Proteome of human induced pluripotent stem cells in feeder-free culture [1-268 of 2948]

Human induced pluripotent stem cells were grown without feeder cells on Matrigel in mTeSR1 medium and harvested whole for label-free shotgun proteomics. They are the undifferentiated starting material from which brainstem organoids were later derived, and they serve as the baseline against which the organoids were compared.

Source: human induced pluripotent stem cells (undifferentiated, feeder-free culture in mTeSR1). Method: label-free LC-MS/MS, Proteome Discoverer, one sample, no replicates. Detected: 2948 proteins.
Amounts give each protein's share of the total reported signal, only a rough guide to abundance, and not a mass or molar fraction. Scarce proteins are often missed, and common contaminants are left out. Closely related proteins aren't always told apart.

ACTG1: 6.1%; H2BC12: 2.8%; H4C1: 2.6%; HSPA8: 2.3%; H2AC18: 2.3%; GAPDH: 2.3%; H3C1: 1.8%; HSP90AB1: 1.6%; EEF1A1: 1.6%; TUBB: 1.5%; HSPD1: 1.4%; TUBA1A: 1.2%.
HSPA5: 1%; ENO1: 0.98%; PPIA: 0.98%; HNRNPA2B1: 0.75%; PRDX1: 0.75%; EEF2: 0.73%; ATP5F1B: 0.72%; HNRNPM: 0.69%; FASN: 0.67%; HNRNPU: 0.65%; PDIA3: 0.65%; H1-4: 0.64%.
HNRNPA1: 0.62%; HNRNPC: 0.62%; TKT: 0.57%; H1-5: 0.55%; NPM1: 0.54%; FLNA: 0.53%; HSPA9: 0.52%; ALDOA: 0.51%; HSP90B1: 0.5%; HSPE1: 0.47%; ATP5F1A: 0.47%; SERPINH1: 0.46%.
NCL: 0.46%; PFN1: 0.42%; PKM: 0.38%; RPL6: 0.36%; HNRNPK: 0.35%; SFPQ: 0.35%; RPL4: 0.35%; RPL7A: 0.33%; HSP90AA1: 0.33%; RPSA: 0.33%; TRIM28: 0.33%; EIF4A1: 0.32%.
GSTP1: 0.32%; RPS19: 0.31%; KRT8: 0.31%; RPL13: 0.3%; LDHB: 0.3%; DPYSL2: 0.29%; KRT18: 0.29%; PHGDH: 0.27%; HNRNPH1: 0.26%; MATR3: 0.26%; IGF2BP1: 0.26%; NONO: 0.25%.
VCL: 0.24%; TPI1: 0.24%; RPL8: 0.24%; GANAB: 0.24%; RPL7: 0.23%; PGK1: 0.23%; HMGA1: 0.23%; RBMX: 0.23%; DPYSL3: 0.22%; XRCC6: 0.22%; RPL5: 0.22%; H2AC4: 0.22%.
DDX17: 0.21%; PDIA4: 0.21%; ACTA1: 0.21%; PABPC1: 0.21%; CCT8: 0.21%; HMGB1: 0.21%; RPS11: 0.2%; RACK1: 0.2%; ILF3: 0.2%; RPS4X: 0.2%; RPS16: 0.2%; VCP: 0.2%.
RPL27: 0.2%; CCT6A: 0.2%; RAN: 0.2%; DHX9: 0.2%; NASP: 0.19%; LMNB1: 0.19%; UGP2: 0.19%; RPS2: 0.19%; KPNA2: 0.19%; CCT3: 0.18%; DDX5: 0.18%; KHSRP: 0.18%.
RPS14: 0.18%; G3BP1: 0.18%; EEF1G: 0.18%; CLTC: 0.18%; RPS9: 0.18%; PDIA6: 0.18%; PPIB: 0.18%; RPL3: 0.18%; RPL12: 0.18%; PGAM1: 0.18%; XRCC5: 0.17%; SHMT2: 0.17%.
RPL27A: 0.17%; PHB2: 0.17%; CCT2: 0.17%; MDH2: 0.17%; MIF: 0.17%; RPS3A: 0.17%; RPS3: 0.17%; ACLY: 0.16%; HNRNPD: 0.16%; TCP1: 0.16%; RPL21: 0.16%; RCC2: 0.16%.
YWHAE: 0.15%; HNRNPL: 0.15%; EEF1D: 0.15%; DDX21: 0.15%; ACTN4: 0.15%; HSD17B4: 0.15%; PARP1: 0.15%; RPL24: 0.15%; YWHAQ: 0.15%; PTBP1: 0.15%; PRKDC: 0.15%; RPL26: 0.15%.
RPS20: 0.15%; RPS13: 0.14%; RPS6: 0.14%; NME2: 0.14%; HNRNPR: 0.14%; RPS18: 0.14%; CCT7: 0.14%; RPS8: 0.14%; AHCY: 0.14%; RPL13A: 0.13%; RPS10: 0.13%; MCM7: 0.13%.
PRDX2: 0.13%; HSPA4: 0.13%; PCBP1: 0.13%; RPL18: 0.13%; LIN28A: 0.13%; IDH1: 0.13%; DDX39B: 0.13%; DNMT3B: 0.13%; MYH10: 0.13%; UBA1: 0.12%; MYH9: 0.12%; RPS27A: 0.12%.
VDAC2: 0.12%; RPL11: 0.12%; CCT5: 0.12%; P4HB: 0.12%; LRPPRC: 0.12%; CFL1: 0.12%; FUBP1: 0.12%; HNRNPF: 0.12%; SRSF1: 0.12%; PHB1: 0.12%; CALR: 0.12%; TUFM: 0.12%.
FLNB: 0.11%; CCT4: 0.11%; KPNB1: 0.11%; RPS7: 0.11%; GOT2: 0.11%; YBX1: 0.11%; RPL10A: 0.11%; DYNC1H1: 0.11%; HSPA1A: 0.11%; RPL31: 0.11%; HYOU1: 0.11%; UCHL1: 0.11%.
TUBB4B: 0.11%; GPI: 0.11%; SRSF3: 0.11%; TUBB2A: 0.11%; H2BC3: 0.11%; MSN: 0.11%; RPL38: 0.1%; SET: 0.1%; RPL17: 0.1%; ALDH18A1: 0.1%; SPTAN1: 0.1%; TPM4: 0.1%.
IMPDH2: 0.1%; STIP1: 0.1%; SND1: 0.097%; MTHFD1: 0.097%; PGRMC1: 0.097%; PEBP1: 0.096%; ATP1A1: 0.096%; PGD: 0.096%; MYL6: 0.095%; RPL14: 0.095%; ATP5PO: 0.095%; FBL: 0.094%.
PSIP1: 0.094%; FKBP4: 0.093%; RPL23A: 0.093%; RPL23: 0.092%; SRSF7: 0.091%; RPS25: 0.09%; SPTBN1: 0.089%; ERP29: 0.089%; ATIC: 0.088%; TOP2A: 0.088%; RPL35: 0.088%; RPLP2: 0.087%.
RPL22: 0.087%; GDI2: 0.087%; PRDX3: 0.087%; H2AZ1: 0.086%; RPS15A: 0.086%; ILF2: 0.085%; AASS: 0.085%; RBM14: 0.084%; RPL19: 0.084%; VDAC1: 0.083%; FUS: 0.082%; HNRNPAB: 0.082%.
RPN1: 0.082%; GTF2I: 0.082%; PCNA: 0.08%; RUVBL2: 0.079%; CTSD: 0.079%; RPLP0: 0.078%; ALYREF: 0.078%; PSAT1: 0.078%; EZR: 0.077%; WDR1: 0.077%; RPL29: 0.077%; MAP4K4: 0.077%.
MDH1: 0.077%; STMN1: 0.076%; HNRNPH3: 0.076%; SNRPD3: 0.075%; ELAVL1: 0.075%; ACTN1: 0.074%; DHX15: 0.074%; EIF5A: 0.073%; EIF3A: 0.073%; TRAP1: 0.072%; SF3B3: 0.072%; PRDX6: 0.071%.
MCM5: 0.07%; KHDRBS1: 0.07%; RPLP1: 0.07%; FSCN1: 0.069%; RPL15: 0.069%; PAICS: 0.069%; MCM2: 0.069%; SLC25A5: 0.069%; PRPF19: 0.069%; SF3B2: 0.069%; TALDO1: 0.068%; ALDH7A1: 0.068%.
L1TD1: 0.067%; SLC3A2: 0.067%; CRABP1: 0.067%; RUVBL1: 0.066%.

Actin, core histones, chaperones such as HSPA8 and HSP90AB1, and glycolytic enzymes dominate the top of the list, as expected for a rapidly dividing cell. Fatty acid synthase and keratin 8 also rank fairly high, which fits the epithelial-like, biosynthetically active state of pluripotent cells.